Protein content of lateral vaginal wall swabs from young South African women (1 to 260 of 521)

Swabs of the lateral vaginal wall were taken from reproductive-age women in South Africa, some of whom had bacterial vaginosis or sexually transmitted infections. Each swab was eluted in saline, and equal protein amounts were digested and analysed by shotgun LC-MS/MS. Spectra were searched against a combined database of human, bacterial and fungal proteins, so the material is a mixed community of host and microbial proteins.

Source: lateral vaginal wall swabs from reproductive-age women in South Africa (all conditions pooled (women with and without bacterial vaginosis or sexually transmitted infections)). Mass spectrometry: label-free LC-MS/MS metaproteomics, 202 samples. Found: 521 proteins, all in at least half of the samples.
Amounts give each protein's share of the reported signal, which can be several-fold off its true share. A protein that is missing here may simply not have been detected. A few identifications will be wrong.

1. ALB, Albumin	12%
2. S100A9, Protein S100-A9	7.3%
3. SPRR3, Small proline-rich protein 3	7.2%
4. ANXA1, Annexin	7.2%
5. HEL-214, Epididymis luminal protein 214	5.6%
6. A8K5I6, cDNA FLJ78643. highly similar to Homo sapiens cornulin (CRNN). mRNA	4.5%
7. SERPINB3, Serpin B3	4.3%
8. HEL-S-270, Annexin	3%
9. AHNAK, Neuroblast differentiation-associated protein AHNAK	2.2%
10. A2ML1, Alpha-2-macroglobulin-like protein 1	2.2%
11. IGK@, IGK@ protein	2.2%
12. FABP5, Fatty acid binding protein 5 (Psoriasis-associated)	1.7%
13. SERPINB1, Leukocyte elastase inhibitor	1.6%
14. CSTA, Cystatin-A	1.5%
15. S100A8, Protein S100-A8	1.5%
16. IVL, Involucrin	1.5%
17. Q6GMV8, Ig-like domain-containing protein	1.4%
18. CSTB, CSTB protein	1%
19. KRT13, Keratin, type I cytoskeletal 13	1%
20. LCN2, Neutrophil gelatinase-associated lipocalin	1%
21. TF, cDNA FLJ53691. highly similar to Serotransferrin	0.89%
22. HEL-S-87p, Fructose-bisphosphate aldolase	0.88%
23. B4DRW1, cDNA FLJ55805. highly similar to Keratin. type II cytoskeletal 4	0.78%
24. TXN, Thioredoxin	0.73%
25. S100A7, Protein S100-A7	0.72%
26. HEL-S-62p, Epididymis secretory sperm binding protein Li 62p	0.54%
27. B4DW52, cDNA FLJ55253. highly similar to Actin. cytoplasmic 1	0.53%
28. KRT6B, Keratin, type II cytoskeletal 6B	0.51%
29. GSTP1, Glutathione S-transferase P	0.5%
30. SERPINB13, Serpin B13	0.5%
31. Q6ZW64, cDNA FLJ41552 fis. clone COLON2004478. highly similar to Protein Tro alpha1 H.myeloma	0.47%
32. PKM, Pyruvate kinase PKM	0.44%
33. HSPB1, Heat shock protein beta-1	0.44%
34. HBB, Hemoglobin subunit beta	0.44%, seen in 200 of 202
35. IL1RN, Interleukin-1 receptor antagonist protein	0.43%
36. B4DRT4, cDNA FLJ51535. highly similar to Phosphatidylethanolamine-binding protein 1	0.42%
37. LTF, Lactotransferrin	0.4%, seen in 201 of 202
38. TPM4, Tropomyosin alpha-4 chain	0.36%
39. Q5K634, SCCA2/SCCA1 fusion protein isoform 1	0.33%
40. A0A140VJI7, Testicular tissue protein Li 61	0.33%, seen in 201 of 202
41. ACTN4, Actinin alpha 4 isoform 1	0.32%
42. UBB, Polyubiquitin-B	0.31%
43. PPL, Periplakin	0.31%
44. S100A11, Protein S100-A11	0.3%, seen in 201 of 202
45. SERPINA1, Alpha-1-antitrypsin	0.3%
46. KRT5, Keratin, type II cytoskeletal 5	0.29%, seen in 199 of 202
47. DKFZp686I04196, Ig-like domain-containing protein	0.28%, seen in 201 of 202
48. CALML3, Calmodulin-like protein 3	0.28%
49. SBSN, Suprabasin	0.26%, seen in 197 of 202
50. CALM3, cDNA. FLJ96792. highly similar to Homo sapiens calmodulin 2 (phosphorylase kinase. delta) (CALM2). mRNA	0.26%
51. B4DRR0, cDNA FLJ53910. highly similar to Keratin. type II cytoskeletal 6A	0.25%, seen in 185 of 202
52. HSPA5, Endoplasmic reticulum chaperone BiP	0.25%
53. DSG3, Desmoglein 3 (Pemphigus vulgaris antigen). isoform CRA_a	0.24%
54. B7Z992, cDNA FLJ53698. highly similar to Gelsolin	0.24%
55. HBA1, Hemoglobin subunit alpha	0.24%, seen in 194 of 202
56. ENO1, Alpha-enolase	0.23%
57. TGM3, Protein-glutamine gamma-glutamyltransferase E	0.23%, seen in 200 of 202
58. ANXA3, Annexin	0.21%
59. CALML5, Calmodulin-like protein 5	0.2%
60. SCEL, Sciellin	0.2%, seen in 199 of 202
61. CAST, Calpastatin	0.19%
62. PIGR, Polymeric immunoglobulin receptor	0.18%
63. TALDO1, Transaldolase	0.17%
64. tuf, Elongation factor Tu from Lactobacillus iners	0.17%, seen in 191 of 202
65. DKFZp686P18250, Uncharacterized protein DKFZp686P18250	0.17%, seen in 201 of 202
66. SPINK5, Serine protease inhibitor Kazal-type 5	0.16%
67. PRDX1, Peroxiredoxin-1	0.16%, seen in 201 of 202
68. ALDOC, Fructose-bisphosphate aldolase	0.15%, seen in 201 of 202
69. A2M, Alpha-2-macroglobulin	0.14%, seen in 193 of 202
70. SERPINB5, Serpin B5	0.13%, seen in 201 of 202
71. B3KVV6, cDNA FLJ41607 fis. clone CTONG3001370. highly similar to Homo sapiens alpha-2-macroglobulin-like 1 (A2ML1). mRNA	0.13%, seen in 201 of 202
72. CLCA4, Calcium-activated chloride channel regulator 4	0.13%
73. ACT1, Actin from Candida albicans	0.13%, seen in 183 of 202
74. gap, Glyceraldehyde-3-phosphate dehydrogenase. type I from Lactobacillus iners	0.12%, seen in 171 of 202
75. LCP1, Plastin-2	0.12%, seen in 201 of 202
76. HP, Haptoglobin	0.12%, seen in 194 of 202
77. B4DF70, cDNA FLJ60461. highly similar to Peroxiredoxin-2 (EC 1.11.1.15)	0.12%
78. GAPDH, Glyceraldehyde-3-phosphate dehydrogenase	0.12%
79. LMNA, Prelamin-A/C	0.12%
80. HSPA8, Heat shock cognate 71 kDa protein	0.12%
81. PLS3, Plastin-3	0.12%, seen in 201 of 202
82. ldh, L-lactate dehydrogenase from Lactobacillus iners	0.12%, seen in 152 of 202
83. DKFZp686J1372, Epididymis luminal protein 189	0.12%
84. HSPA1A, Heat shock 70 kDa protein 1A	0.11%
85. CAPN1, Calpain-1 catalytic subunit	0.11%, seen in 199 of 202
86. CEACAM5, Cell adhesion molecule CEACAM5	0.11%, seen in 200 of 202
87. CP, CP protein	0.11%, seen in 201 of 202
88. KLK13, Kallikrein-13	0.11%, seen in 201 of 202
89. TTR, Transthyretin	0.1%
90. YWHAZ, Epididymis luminal protein 4	0.099%, seen in 200 of 202
91. DBI, Acyl-CoA-binding protein	0.099%, seen in 189 of 202
92. PFN1, Profilin-1	0.097%, seen in 201 of 202
93. ERO1A, ERO1-like protein alpha	0.095%, seen in 200 of 202
94. fba, Fructose-1.6-bisphosphate aldolase. class II from Lactobacillus iners	0.089%, seen in 179 of 202
95. ZNF185, Zinc finger protein 185	0.089%, seen in 197 of 202
96. TGM1, Protein-glutamine gamma-glutamyltransferase K	0.088%, seen in 201 of 202
97. pyk, Pyruvate kinase from Lactobacillus iners	0.086%, seen in 188 of 202
98. KRT19, Keratin, type I cytoskeletal 19	0.083%, seen in 187 of 202
99. VCL, Vinculin	0.083%
100. SOD1, Superoxide dismutase [Cu-Zn]	0.081%, seen in 186 of 202
101. DSP, Desmoplakin	0.079%, seen in 200 of 202
102. MYH9, Myosin-9	0.078%, seen in 200 of 202
103. TP53I3, Quinone oxidoreductase PIG3	0.077%, seen in 201 of 202
104. PPA1, Inorganic pyrophosphatase	0.076%, seen in 201 of 202
105. A0A0X9UWL5, GCT-A5 light chain variable region	0.076%, seen in 200 of 202
106. SFN, 14-3-3 protein sigma	0.076%, seen in 194 of 202
107. PIG59, Glutamine synthetase	0.075%, seen in 194 of 202
108. PGK1, Phosphoglycerate kinase 1	0.074%, seen in 196 of 202
109. B4DL57, cDNA FLJ57391. highly similar to Transmembrane protease. serine 11D (EC 3.4.21.-)	0.074%, seen in 200 of 202
110. CDH1, E-cadherin 1	0.073%
111. HPX, Hemopexin	0.072%, seen in 196 of 202
112. NME2, Nucleoside diphosphate kinase B	0.072%, seen in 197 of 202
113. B4DU58, cDNA FLJ51488. highly similar to Macrophage capping protein	0.071%, seen in 201 of 202
114. VCP, Transitional endoplasmic reticulum ATPase	0.069%, seen in 193 of 202
115. P4HB, Protein disulfide-isomerase	0.068%, seen in 200 of 202
116. CRABP2, Cellular retinoic acid-binding protein 2	0.067%, seen in 197 of 202
117. C4B, Complement C4-B	0.066%, seen in 201 of 202
118. P0DOX7, Immunoglobulin kappa light chain	0.066%, seen in 201 of 202
119. tal, Transaldolase from Gardnerella vaginalis	0.063%, seen in 121 of 202
120. H2BC5, Histone H2B type 1-D	0.062%, seen in 200 of 202
121. SERPINB12, Serpin B12	0.061%, seen in 201 of 202
122. A0A0X9T7V9, GCT-A4 light chain variable region	0.061%, seen in 161 of 202
123. pgk, Phosphoglycerate kinase from Lactobacillus iners	0.06%, seen in 156 of 202
124. TPI1, Triosephosphate isomerase	0.059%, seen in 189 of 202
125. H4C1, Histone H4	0.058%, seen in 194 of 202
126. A0A193CHR0, 10E8 heavy chain variable region	0.058%, seen in 201 of 202
127. TAGLN2, Transgelin-2	0.057%
128. C7orf24, Chromosome 7 open reading frame 24	0.057%, seen in 201 of 202
129. QSOX1, Sulfhydryl oxidase 1	0.056%
130. CAPZA1, Capping protein (Actin filament) muscle Z-line. alpha 1. isoform CRA_a	0.056%, seen in 188 of 202
131. C1, Uncharacterized protein	0.056%, seen in 179 of 202
132. KLK6, Kallikrein-6	0.056%
133. FLNB, Filamin-B	0.055%
134. SERPINA3, Serpin peptidase inhibitor. clade A (Alpha-1 antiproteinase. antitrypsin). member 3. isoform CRA_c	0.055%
135. FCGBP, IgGFc-binding protein	0.055%, seen in 198 of 202
136. CFL1, Cofilin-1	0.053%, seen in 190 of 202
137. A0A0X9UWK7, MS-D4 heavy chain variable region	0.052%, seen in 171 of 202
138. fusA, Elongation factor G from Lactobacillus iners	0.052%, seen in 173 of 202
139. EVPL, Envoplakin. isoform CRA_a	0.051%, seen in 198 of 202
140. AZGP1, Zinc-alpha-2-glycoprotein	0.051%
141. GIG18, Aspartate aminotransferase	0.051%, seen in 196 of 202
142. S100A12, Protein S100-A12	0.05%, seen in 197 of 202
143. B1N7B8, Cryocrystalglobulin CC1 kappa light chain variable region	0.05%, seen in 130 of 202
144. UGDH, UDP-glucose 6-dehydrogenase	0.049%, seen in 195 of 202
145. HSPE1, Heat shock 10kDa protein 1 (Chaperonin 10). isoform CRA_d	0.049%, seen in 201 of 202
146. EEF1A1L14, Translation elongation factor 1 alpha 1-like 14	0.048%, seen in 177 of 202
147. APOA1, Apolipoprotein A-I. isoform CRA_a	0.048%, seen in 177 of 202
148. CYCS, Cytochrome c	0.047%, seen in 197 of 202
149. HEL-S-153w, Alpha-1-acid glycoprotein	0.047%, seen in 194 of 202
150. PSMA7, Proteasome subunit alpha type-7	0.047%, seen in 189 of 202
151. A2MYE1, A30	0.046%, seen in 191 of 202
152. ACPP, ACPP protein	0.045%, seen in 197 of 202
153. SERPINB2, Plasminogen activator inhibitor 2	0.045%, seen in 200 of 202
154. H2AC12, Histone H2A type 1-H	0.045%, seen in 196 of 202
155. FGA, Fibrinogen alpha chain	0.044%, seen in 197 of 202
156. PGD, 6-phosphogluconate dehydrogenase, decarboxylating	0.044%, seen in 186 of 202
157. PRTN3, Proteinase 3	0.044%, seen in 190 of 202
158. PRDX6, Peroxiredoxin-6	0.043%, seen in 193 of 202
159. RPLP2, Large ribosomal subunit protein P2	0.043%, seen in 189 of 202
160. rplL, 50S ribosomal protein L7/L12 from Lactobacillus iners	0.041%, seen in 143 of 202
161. PNP, Purine nucleoside phosphorylase	0.041%, seen in 181 of 202
162. MDH2, Malate dehydrogenase	0.041%, seen in 167 of 202
163. PRSS27, Serine protease 27	0.04%, seen in 189 of 202
164. MMP9, Matrix metalloproteinase-9	0.04%, seen in 186 of 202
165. SERPINC1, Serpin peptidase inhibitor. clade C (Antithrombin). member 1. isoform CRA_a	0.04%
166. PLIN3, Perilipin-3	0.04%, seen in 188 of 202
167. V<kappa>1, Rheumatoid factor C6 light chain	0.04%, seen in 184 of 202
168. MUC5AC, Mucin 5AC. oligomeric mucus/gel-forming	0.039%, seen in 186 of 202
169. ANXA11, Annexin A11	0.039%, seen in 183 of 202
170. tuf, Elongation factor Tu from Gardnerella vaginalis	0.039%, seen in 111 of 202
171. MARCKS, Myristoylated alanine-rich C-kinase substrate	0.038%, seen in 201 of 202
172. TMSB4X, Thymosin beta-4	0.038%, seen in 158 of 202
173. PANT_24d00037, cDNA FLJ58286. highly similar to Actin. cytoplasmic 2 from Pseudozyma antarctica	0.037%, seen in 177 of 202
174. GDI2, Rab GDP dissociation inhibitor beta	0.037%, seen in 185 of 202
175. TXNDC17, Thioredoxin domain-containing protein 17	0.036%, seen in 201 of 202
176. NCCRP1, F-box only protein 50	0.036%, seen in 194 of 202
177. CTSD, Cathepsin D	0.035%
178. SARG, Specifically androgen-regulated gene protein	0.035%, seen in 163 of 202
179. RAB7A, Ras-related protein Rab-7a	0.035%, seen in 199 of 202
180. FLNA, Filamin A	0.035%, seen in 198 of 202
181. SERPINB6, Serpin B6	0.035%, seen in 200 of 202
182. eno, Enolase from Lactobacillus iners	0.035%, seen in 142 of 202
183. PARK7, Parkinson disease protein 7	0.035%, seen in 196 of 202
184. CASP14, Caspase 14. apoptosis-related cysteine peptidase	0.034%, seen in 197 of 202
185. RAB2A, Ras-related protein Rab-2A	0.034%, seen in 201 of 202
186. tpiA, Triosephosphate isomerase from Lactobacillus iners	0.033%, seen in 156 of 202
187. S100A10, Protein S100-A10	0.033%, seen in 181 of 202
188. B7Z5V2, cDNA FLJ54141. highly similar to Ezrin	0.033%, seen in 199 of 202
189. MSN, Moesin	0.033%, seen in 195 of 202
190. PSMA2, Proteasome subunit alpha type-2	0.033%, seen in 189 of 202
191. V<lambda>3, Rheumatoid factor G9 light chain	0.033%, seen in 156 of 202
192. IGHM, Immunoglobulin heavy constant mu	0.032%, seen in 189 of 202
193. gpmA, 2.3-bisphosphoglycerate-dependent phosphoglycerate mutase from Lactobacillus iners	0.032%, seen in 171 of 202
194. B4DI38, Adenylyl cyclase-associated protein	0.032%, seen in 184 of 202
195. A2KBC6, Anti-FactorVIII scFv	0.031%, seen in 178 of 202
196. Q9UL83, Myosin-reactive immunoglobulin light chain variable region	0.031%, seen in 197 of 202
197. ANXA4, Annexin A4	0.031%, seen in 160 of 202
198. LDHA, L-lactate dehydrogenase A chain	0.031%, seen in 194 of 202
199. CAT, Catalase	0.03%, seen in 172 of 202
200. H1-2, Histone H1.2	0.03%, seen in 184 of 202
201. HEBP2, Heme-binding protein 2	0.03%, seen in 194 of 202
202. Q86TY5, Galectin	0.03%, seen in 197 of 202
203. B4DVE1, cDNA FLJ53478. highly similar to Galectin-3-binding protein	0.029%, seen in 194 of 202
204. HEL-S-7, Annexin	0.029%, seen in 177 of 202
205. GC, Vitamin D-binding protein	0.029%, seen in 186 of 202
206. UBE2V1, Ubiquitin-conjugating enzyme E2 variant 1	0.029%, seen in 199 of 202
207. FLG, Truncated profilaggrin	0.029%, seen in 179 of 202
208. GSTM1, Glutathione S-transferase Mu 1	0.029%, seen in 161 of 202
209. HEL-S-271, ATP synthase subunit beta	0.029%, seen in 163 of 202
210. ANXA8, Annexin A8	0.029%, seen in 187 of 202
211. FGG, Testicular tissue protein Li 70	0.029%, seen in 172 of 202
212. B4DUQ1, cDNA FLJ54552. highly similar to Heterogeneous nuclear ribonucleoprotein K	0.028%, seen in 198 of 202
213. IGKV3-11, Immunoglobulin kappa variable 3-11	0.028%, seen in 121 of 202
214. MPO, Myeloperoxidase	0.027%, seen in 172 of 202
215. PLBD1, Phospholipase B-like 1	0.027%, seen in 198 of 202
216. PSMA5, Proteasome subunit alpha type-5	0.026%, seen in 182 of 202
217. LAD1, Ladinin-1	0.026%, seen in 172 of 202
218. pgi, Glucose-6-phosphate isomerase from Lactobacillus sp. 7_1_47FAA	0.026%, seen in 120 of 202
219. MTAP, S-methyl-5'-thioadenosine phosphorylase	0.026%, seen in 196 of 202
220. FAM25C, Protein FAM25C	0.025%, seen in 135 of 202
221. GSTO1, Glutathione S-transferase omega-1	0.025%, seen in 187 of 202
222. GSR, Glutathione reductase, mitochondrial	0.025%, seen in 189 of 202
223. PSMA6, Proteasome subunit alpha type-6	0.024%, seen in 196 of 202
224. CAPZB, Capping protein (Actin filament) muscle Z-line. beta. isoform CRA_a	0.024%, seen in 174 of 202
225. Q86TT2, Full-length cDNA clone CS0DI019YF20 of Placenta of Homo sapiens (human)	0.024%, seen in 150 of 202
226. STIP1, Stress-induced-phosphoprotein 1	0.023%, seen in 199 of 202
227. DSG1, Desmoglein-1	0.023%, seen in 180 of 202
228. A0A125QYY9, IBM-B2 heavy chain variable region	0.022%, seen in 188 of 202
229. DECR1, 2,4-dienoyl-CoA reductase [(3E)-enoyl-CoA-producing], mitochondrial	0.022%, seen in 198 of 202
230. ALDH7A1, Alpha-aminoadipic semialdehyde dehydrogenase	0.022%, seen in 173 of 202
231. AHCY, Adenosylhomocysteinase	0.021%, seen in 173 of 202
232. SH3BGRL, Adapter SH3BGRL	0.021%, seen in 199 of 202
233. B4DL49, cDNA FLJ58073. moderately similar to Cathepsin B (EC 3.4.22.1)	0.021%, seen in 197 of 202
234. B7Z4B2, Aminopeptidase	0.021%, seen in 156 of 202
235. FBP1, Fructose-1.6-bisphosphatase 1	0.021%, seen in 188 of 202
236. PSMA1, Proteasome subunit alpha type-1	0.021%, seen in 186 of 202
237. CTSG, Cathepsin G	0.021%, seen in 178 of 202
238. KLK11, Kallikrein-11	0.02%, seen in 187 of 202
239. CKMT1A, Creatine kinase U-type, mitochondrial	0.02%, seen in 165 of 202
240. B3KQT9, Protein disulfide-isomerase	0.02%, seen in 185 of 202
241. HEL-S-78p, Epididymis secretory sperm binding protein Li 78p	0.02%, seen in 177 of 202
242. NUDT5, ADP-sugar pyrophosphatase	0.02%, seen in 194 of 202
243. S100A14, Protein S100-A14	0.02%, seen in 194 of 202
244. SET, Protein SET	0.02%, seen in 163 of 202
245. ARF, ADP-ribosylation factor from Cryptococcus neoformans	0.019%, seen in 189 of 202
246. P0DOX2, Immunoglobulin alpha-2 heavy chain	0.019%, seen in 189 of 202
247. dnaK, Chaperone protein DnaK from Lactobacillus iners	0.019%, seen in 164 of 202
248. PABPC1, Polyadenylate-binding protein	0.019%, seen in 194 of 202
249. KRT10, Keratin, type I cytoskeletal 10	0.019%, seen in 185 of 202
250. IQGAP1, Ras GTPase-activating-like protein IQGAP1	0.019%, seen in 197 of 202
251. AHNAK2, Protein AHNAK2	0.019%, seen in 184 of 202
252. CAPNS1, Calpain small subunit 1	0.019%, seen in 192 of 202
253. MYL6, Myosin light polypeptide 6	0.018%, seen in 180 of 202
254. CTTN, Src substrate cortactin	0.018%, seen in 141 of 202
255. IL36A, Interleukin-36 alpha	0.018%, seen in 164 of 202
256. PSMB2, Proteasome subunit beta type-2	0.018%, seen in 179 of 202
257. VIM, Vimentin	0.018%, seen in 145 of 202
258. pgk_2, Phosphoglycerate kinase from Chlamydia trachomatis	0.018%, seen in 156 of 202
259. DESC1, Transmembrane protease serine	0.018%, seen in 143 of 202
260. PPIA, Peptidyl-prolyl cis-trans isomerase A	0.017%, seen in 154 of 202

Plasma albumin sits at the top, alongside proteins of stratified squamous epithelium such as SPRR3, cornulin, involucrin, serpin B3 and keratin 13, as expected for fluid carrying shed vaginal cells. Neutrophil-associated proteins including S100A8, S100A9 and lipocalin-2 are also prominent, reflecting immune cells in the mucosa. Several human entries carry uninformative database names such as 'Epididymis luminal protein', so their identity should be checked by gene rather than by name. The 202 samples come from 123 women, so some are repeat samples from the same individuals.